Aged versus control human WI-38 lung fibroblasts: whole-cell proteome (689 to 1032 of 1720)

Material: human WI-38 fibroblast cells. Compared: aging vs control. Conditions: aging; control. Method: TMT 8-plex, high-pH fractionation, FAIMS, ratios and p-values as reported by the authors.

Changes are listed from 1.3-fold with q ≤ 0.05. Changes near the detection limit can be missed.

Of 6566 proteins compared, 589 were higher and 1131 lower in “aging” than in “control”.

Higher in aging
gene	accession	protein	fold
MYLK	Q15746	Myosin light chain kinase, smooth muscle	1.9-fold
ANO4	Q32M45	Anoctamin-4	1.9-fold
EDIL3	O43854	EGF-like repeat and discoidin I-like domain-containing protein 3	1.9-fold
CMTM4	Q8IZR5	CKLF-like MARVEL transmembrane domain-containing protein 4	1.9-fold
SLC16A3	O15427	Monocarboxylate transporter 4	1.9-fold
PAWR	Q96IZ0	PRKC apoptosis WT1 regulator protein	1.9-fold
ERMP1	Q7Z2K6	Endoplasmic reticulum metallopeptidase 1	1.9-fold
PLXNA3	P51805	Plexin-A3	1.9-fold
GLA	P06280	Alpha-galactosidase A	1.9-fold
ACP2	P11117	Lysosomal acid phosphatase	1.9-fold
TSPAN6	O43657	Tetraspanin-6	1.9-fold
GABBR2	O75899	Gamma-aminobutyric acid type B receptor subunit 2	1.9-fold
PBXIP1	Q96AQ6	Pre-B-cell leukemia transcription factor-interacting protein 1	1.9-fold
UBE2F	Q969M7	NEDD8-conjugating enzyme UBE2F	1.9-fold
HPCAL1	P37235	Hippocalcin-like protein 1	1.9-fold
ABCA2	Q9BZC7	ATP-binding cassette sub-family A member 2	1.9-fold
CRAT	P43155	Carnitine O-acetyltransferase	1.9-fold
FBXL20	Q96IG2	F-box/LRR-repeat protein 20	1.9-fold
LNPEP	Q9UIQ6	Leucyl-cystinyl aminopeptidase	1.9-fold
BORCS5	Q969J3	BLOC-1-related complex subunit 5	1.9-fold
PRKAG2	Q9UGJ0	5'-AMP-activated protein kinase subunit gamma-2	1.9-fold
MYPN	Q86TC9	Myopalladin	1.9-fold
ERGIC1	Q969X5	Endoplasmic reticulum-Golgi intermediate compartment protein 1	1.9-fold
FAT1	Q14517	Protocadherin Fat 1	1.9-fold
CMAS	Q8NFW8	N-acylneuraminate cytidylyltransferase	1.9-fold
MECP2	P51608	Methyl-CpG-binding protein 2	1.9-fold
DAGLB	Q8NCG7	Diacylglycerol lipase-beta	1.9-fold
LETMD1	Q6P1Q0	LETM1 domain-containing protein 1	1.9-fold
CLTB	P09497	Clathrin light chain B	1.9-fold
DCUN1D3	Q8IWE4	DCN1-like protein 3	1.9-fold
DTX3L	Q8TDB6	E3 ubiquitin-protein ligase DTX3L	1.9-fold
SHISA4	Q96DD7	Protein shisa-4	1.9-fold
CLCN7	P51798	H(+)/Cl(-) exchange transporter 7	1.9-fold
SDC2	P34741	Syndecan-2	1.9-fold
PSEN2	P49810	Presenilin-2	1.9-fold
NBEAL1	Q6ZS30	Neurobeachin-like protein 1	1.9-fold
MPRIP	Q6WCQ1	Myosin phosphatase Rho-interacting protein	1.9-fold
TPM4	P67936	Tropomyosin alpha-4 chain	1.9-fold
RAC3	P60763	Ras-related C3 botulinum toxin substrate 3	1.9-fold
ABHD16A	O95870	Phosphatidylserine lipase ABHD16A	1.9-fold
EFNB1	P98172	Ephrin-B1	1.9-fold
ABLIM3	O94929	Actin-binding LIM protein 3	1.9-fold
MCEE	Q96PE7	Methylmalonyl-CoA epimerase, mitochondrial	1.9-fold
CLN5	O75503	Bis(monoacylglycero)phosphate synthase CLN5	1.9-fold
TMEM134	Q9H6X4	Transmembrane protein 134	1.9-fold
GGT7	Q9UJ14	Glutathione hydrolase 7	1.9-fold
BSG	P35613	Basigin	1.9-fold
RPP21	Q9H633	Ribonuclease P protein subunit p21	1.9-fold
STBD1	O95210	Starch-binding domain-containing protein 1	1.9-fold
IVD	P26440	Isovaleryl-CoA dehydrogenase, mitochondrial	1.9-fold
SLC12A9	Q9BXP2	Solute carrier family 12 member 9	1.8-fold
REEP2	Q9BRK0	Receptor expression-enhancing protein 2	1.8-fold
TBC1D24	Q9ULP9	TBC1 domain family member 24	1.8-fold
FBXL2	Q9UKC9	F-box/LRR-repeat protein 2	1.8-fold
CTDNEP1	O95476	CTD nuclear envelope phosphatase 1	1.8-fold
AGPAT1	Q99943	1-acyl-sn-glycerol-3-phosphate acyltransferase alpha	1.8-fold
RAB5B	P61020	Ras-related protein Rab-5B	1.8-fold
SERINC2	Q96SA4	Serine incorporator 2	1.8-fold
STX2	P32856	Syntaxin-2	1.8-fold
RFTN1	Q14699	Raftlin	1.8-fold
ABCA1	O95477	Phospholipid-transporting ATPase ABCA1	1.8-fold
NLRX1	Q86UT6	NLR family member X1	1.8-fold
MICALL2	Q8IY33	MICAL-like protein 2	1.8-fold
PRNP	P04156	Major prion protein	1.8-fold
ANKIB1	Q9P2G1	Ankyrin repeat and IBR domain-containing protein 1	1.8-fold
STK11IP	Q8N1F8	Serine/threonine-protein kinase 11-interacting protein	1.8-fold
RHBDF1	Q96CC6	Inactive rhomboid protein 1	1.8-fold
KCTD12	Q96CX2	BTB/POZ domain-containing protein KCTD12	1.8-fold
RAB4B	P61018	Ras-related protein Rab-4B	1.8-fold
LDLRAP1	Q5SW96	Low density lipoprotein receptor adapter protein 1	1.8-fold
HECW2	Q9P2P5	E3 ubiquitin-protein ligase HECW2	1.8-fold
STX7	O15400	Syntaxin-7	1.8-fold
OSTM1	Q86WC4	Osteopetrosis-associated transmembrane protein 1	1.8-fold
ACYP2	P14621	Acylphosphatase-2	1.8-fold
HIP1	O00291	Huntingtin-interacting protein 1	1.8-fold
PML	P29590	Protein PML	1.8-fold
TST	Q16762	Thiosulfate sulfurtransferase	1.8-fold
VIM	P08670	Vimentin	1.8-fold
RIGI	O95786	Antiviral innate immune response receptor RIG-I	1.8-fold
ALDH3B1	P43353	Aldehyde dehydrogenase family 3 member B1	1.8-fold
FCGRT	P55899	IgG receptor FcRn large subunit p51	1.8-fold
EPB41L1	Q9H4G0	Band 4.1-like protein 1	1.8-fold
MAOA	P21397	Amine oxidase [flavin-containing] A	1.8-fold
GPR37	O15354	Prosaposin receptor GPR37	1.8-fold
BLOC1S1	P78537	Biogenesis of lysosome-related organelles complex 1 subunit 1	1.8-fold
FAM177A1	Q8N128	Protein FAM177A1	1.8-fold
ABLIM1	O14639	Actin-binding LIM protein 1	1.8-fold
CRIP2	P52943	Cysteine-rich protein 2	1.8-fold
SCAMP1	O15126	Secretory carrier-associated membrane protein 1	1.8-fold
TOM1L2	Q6ZVM7	TOM1-like protein 2	1.8-fold
MINDY2	Q8NBR6	Ubiquitin carboxyl-terminal hydrolase MINDY-2	1.8-fold
MANBA	O00462	Beta-mannosidase	1.7-fold
LRRC57	Q8N9N7	Leucine-rich repeat-containing protein 57	1.7-fold
ITGA1	P56199	Integrin alpha-1	1.7-fold
CLEC2B	Q92478	C-type lectin domain family 2 member B	1.7-fold
TMEM260	Q9NX78	Protein O-mannosyl-transferase TMEM260	1.7-fold
PITPNM1	O00562	Membrane-associated phosphatidylinositol transfer protein 1	1.7-fold
DDX60	Q8IY21	Probable ATP-dependent RNA helicase DDX60	1.7-fold
PARD3B	Q8TEW8	Partitioning defective 3 homolog B	1.7-fold
GDF15	Q99988	Growth/differentiation factor 15	1.7-fold
TRIM46	Q7Z4K8	Tripartite motif-containing protein 46	1.7-fold
TAPBP	O15533	Tapasin	1.7-fold
HMGA2	P52926	High mobility group protein HMGI-C	1.7-fold
SLMAP	Q14BN4	Sarcolemmal membrane-associated protein	1.7-fold
GUK1	Q16774	Guanylate kinase	1.7-fold
QSOX1	O00391	Sulfhydryl oxidase 1	1.7-fold
OCLN	Q16625	Occludin	1.7-fold
CD82	P27701	CD82 antigen	1.7-fold
JAG1	P78504	Protein jagged-1	1.7-fold
RTN4	Q9NQC3	Reticulon-4	1.7-fold
NT5E	P21589	5'-nucleotidase	1.7-fold
CD44	P16070	CD44 antigen	1.7-fold
CDC42BPB	Q9Y5S2	Serine/threonine-protein kinase MRCK beta	1.7-fold
PEDS1	A5PLL7	Plasmanylethanolamine desaturase 1	1.7-fold
DECR2	Q9NUI1	Peroxisomal 2,4-dienoyl-CoA reductase [(3E)-enoyl-CoA-producing]	1.7-fold
BAIAP2L1	Q9UHR4	BAR/IMD domain-containing adapter protein 2-like 1	1.7-fold
GAS2L1	Q99501	GAS2-like protein 1	1.7-fold
SLC12A4	Q9UP95	Solute carrier family 12 member 4	1.7-fold
SERAC1	Q96JX3	Protein SERAC1	1.7-fold
AIDA	Q96BJ3	Axin interactor, dorsalization-associated protein	1.7-fold
RRAGC	Q9HB90	Ras-related GTP-binding protein C	1.7-fold
ETFDH	Q16134	Electron transfer flavoprotein-ubiquinone oxidoreductase, mitochondrial	1.7-fold
DAPK3	O43293	Death-associated protein kinase 3	1.7-fold
MINK1	Q8N4C8	Misshapen-like kinase 1	1.7-fold
FYN	P06241	Tyrosine-protein kinase Fyn	1.7-fold
RETREG3	Q86VR2	Reticulophagy regulator 3	1.7-fold
SBF1	O95248	Myotubularin-related protein 5	1.7-fold
FYCO1	Q9BQS8	FYVE and coiled-coil domain-containing protein 1	1.7-fold
ATP6V1H	Q9UI12	V-type proton ATPase subunit H	1.7-fold
PDLIM7	Q9NR12	PDZ and LIM domain protein 7	1.7-fold
MSI2	Q96DH6	RNA-binding protein Musashi homolog 2	1.7-fold
SNX30	Q5VWJ9	Sorting nexin-30	1.7-fold
ACTN4	O43707	Alpha-actinin-4	1.7-fold
BMP2K	Q9NSY1	BMP-2-inducible protein kinase	1.6-fold
STRN3	Q13033	Striatin-3	1.6-fold
MYO6	Q9UM54	Unconventional myosin-VI	1.6-fold
SLC16A2	P36021	Monocarboxylate transporter 8	1.6-fold
PHLDA3	Q9Y5J5	Pleckstrin homology-like domain family A member 3	1.6-fold
VAMP3	Q15836	Vesicle-associated membrane protein 3	1.6-fold
AGTRAP	Q6RW13	Type-1 angiotensin II receptor-associated protein	1.6-fold
PLCD1	P51178	1-phosphatidylinositol 4,5-bisphosphate phosphodiesterase delta-1	1.6-fold
LACTB2	Q53H82	Endoribonuclease LACTB2	1.6-fold
STK25	O00506	Serine/threonine-protein kinase 25	1.6-fold
HLA-C	P10321	HLA class I histocompatibility antigen, C alpha chain	1.6-fold
ATP6V1G1	O75348	V-type proton ATPase subunit G 1	1.6-fold
TAPBPL	Q9BX59	Tapasin-related protein	1.6-fold
LGALS1	P09382	Galectin-1	1.6-fold
NSF	P46459	Vesicle-fusing ATPase	1.6-fold
FKBP2	P26885	Peptidyl-prolyl cis-trans isomerase FKBP2	1.6-fold
DGAT1	O75907	Diacylglycerol O-acyltransferase 1	1.6-fold
DTNA	Q9Y4J8	Dystrobrevin alpha	1.6-fold
CCNY	Q8ND76	Cyclin-Y	1.6-fold
ATP6V1A	P38606	V-type proton ATPase catalytic subunit A	1.6-fold
SMTN	P53814	Smoothelin	1.6-fold
ABHD12	Q8N2K0	Lysophosphatidylserine lipase ABHD12	1.6-fold
CYHR1	Q6ZMK1	Cysteine and histidine-rich protein 1	1.6-fold
ATP6V1D	Q9Y5K8	V-type proton ATPase subunit D	1.6-fold
SEC11C	Q9BY50	Signal peptidase complex catalytic subunit SEC11C	1.6-fold
ARRB1	P49407	Beta-arrestin-1	1.6-fold
RAB11A	P62491	Ras-related protein Rab-11A	1.6-fold
TBC1D10A	Q9BXI6	TBC1 domain family member 10A	1.6-fold
ARHGAP10	A1A4S6	Rho GTPase-activating protein 10	1.6-fold
CYRIA	Q9H0Q0	CYFIP-related Rac1 interactor A	1.6-fold
PTPN1	P18031	Tyrosine-protein phosphatase non-receptor type 1	1.6-fold
ZDHHC5	Q9C0B5	Palmitoyltransferase ZDHHC5	1.6-fold
DMXL1	Q9Y485	DmX-like protein 1	1.6-fold
RGS19	P49795	Regulator of G-protein signaling 19	1.6-fold
ANXA2	P07355	Annexin A2	1.6-fold
USP12	O75317	Ubiquitin carboxyl-terminal hydrolase 12	1.5-fold
SRC	P12931	Proto-oncogene tyrosine-protein kinase Src	1.5-fold
WDR45B	Q5MNZ6	WD repeat domain phosphoinositide-interacting protein 3	1.5-fold
NF2	P35240	Merlin	1.5-fold

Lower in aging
symbol	accession	name	fold
EXOSC6	Q5RKV6	Exosome complex component MTR3	2.4-fold
HLTF	Q14527	Helicase-like transcription factor	2.4-fold
AHCTF1	Q8WYP5	Protein ELYS	2.4-fold
SHMT2	P34897	Serine hydroxymethyltransferase, mitochondrial	2.4-fold
SRBD1	Q8N5C6	S1 RNA-binding domain-containing protein 1	2.4-fold
EXOSC5	Q9NQT4	Exosome complex component RRP46	2.4-fold
HOXB5	P09067	Homeobox protein Hox-B5	2.4-fold
UTP3	Q9NQZ2	Something about silencing protein 10	2.4-fold
BACC1	Q8IXM2	BPTF-associated chromatin complex component 1	2.4-fold
AQR	O60306	RNA helicase aquarius	2.4-fold
FAF1	Q9UNN5	FAS-associated factor 1	2.4-fold
CREB1	P16220	Cyclic AMP-responsive element-binding protein 1	2.4-fold
SMARCE1	Q969G3	SWI/SNF-related matrix-associated actin-dependent regulator of chromatin subfamily E member 1	2.4-fold
CHD8	Q9HCK8	Chromodomain-helicase-DNA-binding protein 8	2.4-fold
RBM39	Q14498	RNA-binding protein 39	2.4-fold
CDC27	P30260	Cell division cycle protein 27 homolog	2.4-fold
RPS6KA4	O75676	Ribosomal protein S6 kinase alpha-4	2.4-fold
PRP4K	Q13523	Serine/threonine-protein kinase PRP4 homolog	2.4-fold
DDX28	Q9NUL7	Probable ATP-dependent RNA helicase DDX28	2.4-fold
TADA1	Q96BN2	Transcriptional adapter 1	2.4-fold
SRSF2	Q01130	Serine/arginine-rich splicing factor 2	2.4-fold
CDC40	O60508	Pre-mRNA-processing factor 17	2.4-fold
OLFML3	Q9NRN5	Olfactomedin-like protein 3	2.4-fold
BRD3	Q15059	Bromodomain-containing protein 3	2.4-fold
PHIP	Q8WWQ0	PH-interacting protein	2.4-fold
KIF20A	O95235	Kinesin-like protein KIF20A	2.3-fold
WAPL	Q7Z5K2	Wings apart-like protein homolog	2.3-fold
PNO1	Q9NRX1	RNA-binding protein PNO1	2.3-fold
IRF2BP1	Q8IU81	Interferon regulatory factor 2-binding protein 1	2.3-fold
DDX5	P17844	Probable ATP-dependent RNA helicase DDX5	2.3-fold
MAGOHB	Q96A72	Protein mago nashi homolog 2	2.3-fold
ZC3H13	Q5T200	Zinc finger CCCH domain-containing protein 13	2.3-fold
TSSC4	Q9Y5U2	U5 small nuclear ribonucleoprotein TSSC4	2.3-fold
JUND	P17535	Transcription factor JunD	2.3-fold
ABT1	Q9ULW3	Activator of basal transcription 1	2.3-fold
HEATR6	Q6AI08	HEAT repeat-containing protein 6	2.3-fold
TSR2	Q969E8	Pre-rRNA-processing protein TSR2 homolog	2.3-fold
SLC1A4	P43007	Neutral amino acid transporter A	2.3-fold
HNRNPDL	O14979	Heterogeneous nuclear ribonucleoprotein D-like	2.3-fold
FASTKD2	Q9NYY8	FAST kinase domain-containing protein 2, mitochondrial	2.3-fold
ZNF830	Q96NB3	Zinc finger protein 830	2.3-fold
RPUSD3	Q6P087	Mitochondrial mRNA pseudouridine synthase RPUSD3	2.3-fold
HMGXB4	Q9UGU5	HMG domain-containing protein 4	2.3-fold
PHF6	Q8IWS0	PHD finger protein 6	2.3-fold
UBTF	P17480	Nucleolar transcription factor 1	2.3-fold
PPHLN1	Q8NEY8	Periphilin-1	2.3-fold
FUBP1	Q96AE4	Far upstream element-binding protein 1	2.3-fold
ZNF592	Q92610	Zinc finger protein 592	2.3-fold
RBM17	Q96I25	Splicing factor 45	2.3-fold
BYSL	Q13895	Bystin	2.3-fold
DUS3L	Q96G46	tRNA-dihydrouridine(47) synthase [NAD(P)(+)]-like	2.3-fold
TBL1XR1	Q9BZK7	F-box-like/WD repeat-containing protein TBL1XR1	2.3-fold
HNRNPH3	P31942	Heterogeneous nuclear ribonucleoprotein H3	2.3-fold
GZF1	Q9H116	GDNF-inducible zinc finger protein 1	2.3-fold
RCOR1	Q9UKL0	REST corepressor 1	2.3-fold
SIN3A	Q96ST3	Paired amphipathic helix protein Sin3a	2.3-fold
SMC5	Q8IY18	Structural maintenance of chromosomes protein 5	2.3-fold
CD320	Q9NPF0	CD320 antigen	2.3-fold
TRIM33	Q9UPN9	E3 ubiquitin-protein ligase TRIM33	2.3-fold
SCAF8	Q9UPN6	SR-related and CTD-associated factor 8	2.3-fold
THG1L	Q9NWX6	Probable tRNA(His) guanylyltransferase	2.3-fold
JUNB	P17275	Transcription factor JunB	2.3-fold
MED20	Q9H944	Mediator of RNA polymerase II transcription subunit 20	2.3-fold
ZC3H11A	O75152	Zinc finger CCCH domain-containing protein 11A	2.3-fold
GLYR1	Q49A26	Cytokine-like nuclear factor N-PAC	2.3-fold
GTPBP10	A4D1E9	GTP-binding protein 10	2.3-fold
RBBP4	Q09028	Histone-binding protein RBBP4	2.3-fold
MSH3	P20585	DNA mismatch repair protein Msh3	2.3-fold
CUSTOS	Q96C57	Protein CUSTOS	2.3-fold
NPM3	O75607	Nucleoplasmin-3	2.3-fold
INO80	Q9ULG1	Chromatin-remodeling ATPase INO80	2.3-fold
SYF2	O95926	Pre-mRNA-splicing factor SYF2	2.3-fold
GTF2E2	P29084	Transcription initiation factor IIE subunit beta	2.3-fold
WBP11	Q9Y2W2	WW domain-binding protein 11	2.3-fold
RRP15	Q9Y3B9	RRP15-like protein	2.3-fold
CAD	P27708	Multifunctional protein CAD	2.3-fold
CHLSN	Q9BRJ6	Protein cholesin	2.3-fold
OBSL1	O75147	Obscurin-like protein 1	2.3-fold
NONO	Q15233	Non-POU domain-containing octamer-binding protein	2.3-fold
SNW1	Q13573	SNW domain-containing protein 1	2.3-fold
NCOR2	Q9Y618	Nuclear receptor corepressor 2	2.3-fold
ACTL6A	O96019	Actin-like protein 6A	2.3-fold
UIMC1	Q96RL1	BRCA1-A complex subunit RAP80	2.3-fold
IK	Q13123	Protein Red	2.3-fold
HNRNPH1	P31943	Heterogeneous nuclear ribonucleoprotein H	2.2-fold
KDM2A	Q9Y2K7	Lysine-specific demethylase 2A	2.2-fold
PNISR	Q8TF01	Arginine/serine-rich protein PNISR	2.2-fold
KDM1A	O60341	Lysine-specific histone demethylase 1A	2.2-fold
TNS2	Q63HR2	Tensin-2	2.2-fold
SCAF4	O95104	SR-related and CTD-associated factor 4	2.2-fold
CEP131	Q9UPN4	Centrosomal protein of 131 kDa	2.2-fold
ZNF185	O15231	Zinc finger protein 185	2.2-fold
NOL8	Q76FK4	Nucleolar protein 8	2.2-fold
UTP25	Q68CQ4	U3 small nucleolar RNA-associated protein 25 homolog	2.2-fold
SMARCAD1	Q9H4L7	SWI/SNF-related matrix-associated actin-dependent regulator of chromatin subfamily A containing DEAD/H box 1	2.2-fold
GTF2I	P78347	General transcription factor II-I	2.2-fold
NOL7	Q9UMY1	U3 small nucleolar RNA-associated protein NOL7	2.2-fold
ARID5B	Q14865	AT-rich interactive domain-containing protein 5B	2.2-fold
CHD3	Q12873	Chromodomain-helicase-DNA-binding protein 3	2.2-fold
HNRNPC	P07910	Heterogeneous nuclear ribonucleoproteins C1/C2	2.2-fold
PRPF3	O43395	U4/U6 small nuclear ribonucleoprotein Prp3	2.2-fold
GABARAPL2	P60520	Gamma-aminobutyric acid receptor-associated protein-like 2	2.2-fold
RBMX	P38159	RNA-binding motif protein, X chromosome	2.2-fold
POLR2D	O15514	DNA-directed RNA polymerase II subunit RPB4	2.2-fold
PRPF38A	Q8NAV1	Pre-mRNA-splicing factor 38A	2.2-fold
CCDC86	Q9H6F5	Coiled-coil domain-containing protein 86	2.2-fold
ERCC4	Q92889	DNA repair endonuclease XPF	2.2-fold
SCAF1	Q9H7N4	Splicing factor, arginine/serine-rich 19	2.2-fold
XAB2	Q9HCS7	Pre-mRNA-splicing factor SYF1	2.2-fold
SMARCA5	O60264	SWI/SNF-related matrix-associated actin-dependent regulator of chromatin subfamily A member 5	2.2-fold
ZC3H14	Q6PJT7	Zinc finger CCCH domain-containing protein 14	2.2-fold
RSBN1	Q5VWQ0	Lysine-specific demethylase 9	2.2-fold
ERCC1	P07992	DNA excision repair protein ERCC-1	2.2-fold
DDX18	Q9NVP1	ATP-dependent RNA helicase DDX18	2.2-fold
NFIC	P08651	Nuclear factor 1 C-type	2.2-fold
EHMT2	Q96KQ7	Histone-lysine N-methyltransferase EHMT2	2.2-fold
UTP14A	Q9BVJ6	U3 small nucleolar RNA-associated protein 14 homolog A	2.2-fold
CDC73	Q6P1J9	Parafibromin	2.2-fold
ARGLU1	Q9NWB6	Arginine and glutamate-rich protein 1	2.2-fold
UTP20	O75691	Small subunit processome component 20 homolog	2.2-fold
TRIM47	Q96LD4	E3 ubiquitin-protein ligase TRIM47	2.2-fold
RBFOX2	O43251	RNA binding protein fox-1 homolog 2	2.2-fold
NCBP2	P52298	Nuclear cap-binding protein subunit 2	2.2-fold
XRCC6	P12956	X-ray repair cross-complementing protein 6	2.2-fold
RBM12	Q9NTZ6	RNA-binding protein 12	2.2-fold
SAP130	Q9H0E3	Histone deacetylase complex subunit SAP130	2.2-fold
SMARCA2	P51531	SWI/SNF-related matrix-associated actin-dependent regulator of chromatin subfamily A member 2	2.2-fold
RBM22	Q9NW64	Pre-mRNA-splicing factor RBM22	2.2-fold
HNRNPU	Q00839	Heterogeneous nuclear ribonucleoprotein U	2.2-fold
NOP53	Q9NZM5	Ribosome biogenesis protein NOP53	2.2-fold
SLU7	O95391	Pre-mRNA-splicing factor SLU7	2.2-fold
CELF1	Q92879	CUGBP Elav-like family member 1	2.2-fold
OSGEPL1	Q9H4B0	tRNA N6-adenosine threonylcarbamoyltransferase, mitochondrial	2.2-fold
TNPO3	Q9Y5L0	Transportin-3	2.2-fold
POLR1E	Q9GZS1	DNA-directed RNA polymerase I subunit RPA49	2.2-fold
GEMIN6	Q8WXD5	Gem-associated protein 6	2.2-fold
TUBGCP5	Q96RT8	Gamma-tubulin complex component 5	2.2-fold
BRD8	Q9H0E9	Bromodomain-containing protein 8	2.2-fold
SFSWAP	Q12872	Splicing factor, suppressor of white-apricot homolog	2.2-fold
RBM10	P98175	RNA-binding protein 10	2.2-fold
STXBP4	Q6ZWJ1	Syntaxin-binding protein 4	2.2-fold
NOC4L	Q9BVI4	Nucleolar complex protein 4 homolog	2.2-fold
ZMYM3	Q14202	Zinc finger MYM-type protein 3	2.2-fold
CCAR2	Q8N163	Cell cycle and apoptosis regulator protein 2	2.2-fold
RALY	Q9UKM9	RNA-binding protein Raly	2.2-fold
DIS3	Q9Y2L1	Exosome complex exonuclease RRP44	2.2-fold
POLR2B	P30876	DNA-directed RNA polymerase II subunit RPB2	2.2-fold
SART1	O43290	U4/U6.U5 tri-snRNP-associated protein 1	2.2-fold
PRPF4	O43172	U4/U6 small nuclear ribonucleoprotein Prp4	2.2-fold
TSR1	Q2NL82	Pre-rRNA-processing protein TSR1 homolog	2.2-fold
NCBP3	Q53F19	Nuclear cap-binding protein subunit 3	2.2-fold
MATR3	P43243	Matrin-3	2.2-fold
MED28	Q9H204	Mediator of RNA polymerase II transcription subunit 28	2.2-fold
NFYC	Q13952	Nuclear transcription factor Y subunit gamma	2.2-fold
POP1	Q99575	Ribonucleases P/MRP protein subunit POP1	2.2-fold
GMEB1	Q9Y692	Glucocorticoid modulatory element-binding protein 1	2.2-fold
SAP30BP	Q9UHR5	SAP30-binding protein	2.2-fold
BMS1	Q14692	Ribosome biogenesis protein BMS1 homolog	2.2-fold
ZNF318	Q5VUA4	Zinc finger protein 318	2.2-fold
SUDS3	Q9H7L9	Sin3 histone deacetylase corepressor complex component SDS3	2.2-fold
CTR9	Q6PD62	RNA polymerase-associated protein CTR9 homolog	2.1-fold
HMGN1	P05114	Non-histone chromosomal protein HMG-14	2.1-fold
MGME1	Q9BQP7	Mitochondrial genome maintenance exonuclease 1	2.1-fold
SLC4A1AP	Q9BWU0	Kanadaptin	2.1-fold
MMAB	Q96EY8	Corrinoid adenosyltransferase MMAB	2.1-fold
DBR1	Q9UK59	Lariat debranching enzyme	2.1-fold
LRP11	Q86VZ4	Low-density lipoprotein receptor-related protein 11	2.1-fold
PHF3	Q92576	PHD finger protein 3	2.1-fold
DHX9	Q08211	ATP-dependent RNA helicase A	2.1-fold
PDCD2L	Q9BRP1	Programmed cell death protein 2-like	2.1-fold
DDX47	Q9H0S4	Probable ATP-dependent RNA helicase DDX47	2.1-fold
TRIM28	Q13263	Transcription intermediary factor 1-beta	2.1-fold